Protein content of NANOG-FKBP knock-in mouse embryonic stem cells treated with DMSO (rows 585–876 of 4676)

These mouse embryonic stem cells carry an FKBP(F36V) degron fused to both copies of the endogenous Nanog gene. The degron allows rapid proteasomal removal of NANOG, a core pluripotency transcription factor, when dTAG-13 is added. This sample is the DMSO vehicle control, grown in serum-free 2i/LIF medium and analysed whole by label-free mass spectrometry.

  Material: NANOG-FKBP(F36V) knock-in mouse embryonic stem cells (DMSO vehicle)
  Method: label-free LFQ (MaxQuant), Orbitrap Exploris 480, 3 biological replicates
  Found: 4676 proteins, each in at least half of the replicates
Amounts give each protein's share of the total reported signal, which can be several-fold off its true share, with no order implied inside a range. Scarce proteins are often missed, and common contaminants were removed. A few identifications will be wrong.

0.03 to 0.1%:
gene,protein id
Ak4,Q9WUR9
Aprt,P08030
Atp6v1a,P50516
Bax,Q07813
Btf3,Q64152
Celf1,P28659
Chd4,Q6PDQ2
Clta,O08585
Cnpy2,Q9QXT0
Csrp1,P97315
Ctnnb1,Q02248
Cyb5b,Q9CQX2
Cyb5r3,Q9DCN2
Cycs,P62897
Ddb1,Q3U1J4
Dhfr,P00375
Dhx15,O35286
Dnajc7,Q9QYI3
Dpp3,Q99KK7
Dppa5a/Dppa5b,Q9CQS7
Eif4g1,Q6NZJ6
Gcat,O88986
Gmps,Q3THK7
Gnai2,P08752
Gtpbp4,Q99ME9
Hyou1,Q9JKR6
Impact,O55091
Iqgap1,Q9JKF1
Jpt2,Q6PGH2
Lamp1,P11438
Lars1,Q8BMJ2
Lig1,P37913
Lyar,Q08288
Mapre2,Q8R001
Mesd,Q9ERE7
Mthfd1l,Q3V3R1
Nolc1,E9Q5C9
Nup85,Q8R480
Oat,P29758
Otub1,Q7TQI3
Pdlim1,O70400
Pfas,Q5SUR0
Pfkp,Q9WUA3
Ppp1r2,Q9DCL8
Prkcsh,O08795
Rab11b/Rab11a,P46638
Rab7a,P51150
Rac1/Rac2,P63001
Raly,Q64012
Rbm25,B2RY56
Rbm3,O89086
Rtn3,Q9ES97
Ruvbl2,Q9WTM5
Sap18,O55128
Sec61a1,P61620
Septin7,O55131
Slc12a6,Q924N4
Slc39a10,Q6P5F6
Slirp,Q9D8T7
Srsf5,O35326
Tecr,Q9CY27
Tigar,Q8BZA9
Tmsb10,Q6ZWY8
Tnpo1,Q8BFY9
Trir,Q9D735
Umps,P13439
Upf1,Q9EPU0
Usp5,P56399
Wdr5,P61965

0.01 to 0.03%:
gene,accession
Abcf1,Q6P542
Abcf2,Q99LE6
Actl6a,Q9Z2N8
Adi1,Q99JT9
Aifm1,Q9Z0X1
Aimp1,P31230
Ak2,Q9WTP6
Akr1a1,Q9JII6
Anxa7,Q07076
Ap2b1,Q9DBG3
Ap2m1,P84091
Api5,O35841
Arf5,P84084
Arpc1b,Q9WV32
Arpc3,Q9JM76
Arpc4,P59999
Atic,Q9CWJ9
Atox1,O08997
Atp2a2,O55143
Atp6v1b2,P62814
Banf1,O54962
Bclaf1,Q8K019
Blmh,Q8R016
Brd4,Q9ESU6
Bzw2,Q91VK1
Cad,B2RQC6
Cand1,Q6ZQ38
Capza2,P47754
Carm1,Q9WVG6
Cars1,Q9ER72
Cdc27,A2A6Q5
Cdc37,Q61081
Cdc5l,Q6A068
Cdk1,P11440
Chchd2,Q9D1L0
Chordc1,Q9D1P4
Ckap4,Q8BMK4
Cndp2,Q9D1A2
Copa,Q8CIE6
Cops3,O88543
Coq6,Q8R1S0
Coro1b,Q9WUM3
Coro1c,Q9WUM4
Cox4i1,P19783
Cox5b,P19536
Cox6c,Q9CPQ1
Crocc,Q8CJ40
Csnk2b,P67871
Cth,Q8VCN5
Ctsb,P10605
Cyb5a,P56395
Cyc1,Q9D0M3
Dazap1,Q9JII5
Dcps,Q9DAR7
Ddost,O54734
Ddx19a,Q61655
Dlat,Q8BMF4
Dld,O08749
Dnaja2,Q9QYJ0
Dtymk,P97930
Dus2,Q9D7B1
Dync1li1,Q8R1Q8
Eed,Q921E6
Eif1b/Eif1,Q9CXU9
Eif2a,Q8BJW6
Eif2b2,Q99LD9
Eif3e,P60229
Eif3j1/Eif3j2,Q3UGC7
Eif6,O55135
Ell,O08856
Elob,P62869
Enah,Q03173
Etf1,Q8BWY3
Fam50a,Q9WV03
Farsa,Q8C0C7
Farsb,Q9WUA2
Fh,P97807
Flna,Q8BTM8
Flnb,Q80X90
Gabarapl2,P60521
Glg1,Q61543
Glrx3,Q9CQM9
Gnl3,Q8CI11
Grn,P28798
Gss,P51855
Hcfc1,Q61191
Hebp1,Q9R257
Hells,Q60848
Hmgn2,P09602
Hprt1,P00493
Hsd17b12,O70503
Idi1,P58044
Ifitm3,Q9CQW9
Igf2bp3,Q9CPN8
Ints7,Q7TQK1
Ipo7,Q9EPL8
Kpna2,P52293
Kpna4,O35343
Ktn1,Q61595
Lrpprc,Q6PB66
Luc7l,Q9CYI4
Lypla1,P97823
Macf1,Q9QXZ0
Magoh/Magohb,P61327
Mapk1,P63085
Mars1,Q68FL6
Mta2,Q9R190
Myh9,Q8VDD5
Myof,Q69ZN7
Naa10,Q9QY36
Naa15,Q80UM3
Nap1l1,P28656
Ndufa4,Q62425
Nhp2,Q9CRB2
Nifk,Q91VE6
Nipsnap1,O55125
Nmt1,O70310
Npm3,Q9CPP0
Nqo1,Q64669
Nsun2,Q1HFZ0
Nudcd2,Q9CQ48
Nudt21,Q9CQF3
Nup93,Q8BJ71
Ola1,Q9CZ30
Pabpn1,Q8CCS6
Pck2,Q8BH04
Pcnp,Q6P8I4
Pdap1,Q3UHX2
Pdcd5,P56812
Pes1,Q9EQ61
Pfdn2,O70591
Pfkl,P12382
Ppm1g,Q61074
Ppp1cb,P62141
Prdx6,O08709
Prpf40a,Q9R1C7
Prpf8,Q99PV0
Psmb3,Q9R1P1
Psmd14,O35593
Psmd3,P14685
Psmd7,P26516
Psmd8,Q9CX56
Psph,Q99LS3
Pym1,Q8CHP5
Qars1,Q8BML9
Qdpr,Q8BVI4
Rab10,P61027
Rab5a,Q9CQD1
Ranbp2,Q9ERU9
Rars1,Q9D0I9
Rbm19,Q8R3C6
Rbm39,Q8VH51
Rbpms2,Q8VC52
Rbx1,P62878
Rcc1,Q8VE37
Rcn1,Q05186
Rdx,P26043
Recql5,Q8VID5
Renbp,P82343
Rnh1,Q91VI7
Rpl38,Q9JJI8
Rpl7l1,Q9D8M4
Rpn2,Q9DBG6
Rtcb,Q99LF4
Ruvbl1,P60122
Safb,D3YXK2
Sars1,P26638
Sbds,P70122
Sdhb,Q9CQA3
Septin2,P42208
Serf2,P84102
Sf1,Q64213
Sf3a1,Q8K4Z5
Sf3a2,Q62203
Sf3b1,Q99NB9
Sf3b3,Q921M3
Sh3bgrl3,Q91VW3
Shmt1,P50431
Smarcc1,P97496
Smc1a,Q9CU62
Smc3,Q9CW03
Smyd5,Q3TYX3
Snd1,Q78PY7
Snrnp40,Q6PE01
Snrpa1,P57784
Snx12,O70493
Snx2,Q9CWK8
Spcs1,Q9D958
Srrm1,Q52KI8
Srrt,Q99MR6
Srsf10,Q9R0U0
Stoml2,Q99JB2
Strap,Q9Z1Z2
Tcea1,P10711
Tfrc,Q62351
Thrap3,Q569Z6
Thumpd1,Q99J36
Tmed10,Q9D1D4
Tmpo,Q61033
Tomm34,Q9CYG7
Tomm40,Q9QYA2
Top1,Q04750
Top2a,Q01320
Tpd52,Q62393
Ttn,A2ASS6
Tuba4a,P68368
U2af2,P26369
U2surp,Q6NV83
Ubtf,P25976
Uchl3,Q9JKB1
Uqcr10,Q8R1I1
Vapb,Q9QY76
Vasp,P70460
Vat1,Q62465
Vrk1,Q80X41
Wdr1,O88342
Wdr43,Q6ZQL4
Wdr77,Q99J09
Xrn2,Q9DBR1
Ythdf3,Q8BYK6
Zc3h6,Q8BYK8
Zfp62,Q8C827
Znf207,Q9JMD0